pgsA (CDP-diacylglycerol--glycerol-3-phosphate 3-phosphatidyltransferase), Staphylococcus aureus

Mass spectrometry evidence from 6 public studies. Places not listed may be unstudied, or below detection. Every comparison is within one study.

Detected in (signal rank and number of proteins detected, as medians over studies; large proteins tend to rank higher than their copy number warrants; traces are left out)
• cultured cells; #1000 of 1500 (5 studies, 550 to 1200)

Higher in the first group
• growth on bovine serum vs growth on BHI [Staphylococcus aureus JE2 (MRSA) cultures grown on agar]: 2.6x (n=5)

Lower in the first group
• 16 h vs 3 h of growth [cells of Staphylococcus aureus USA300 LAC grown in TSB]: 1.6x (n=4)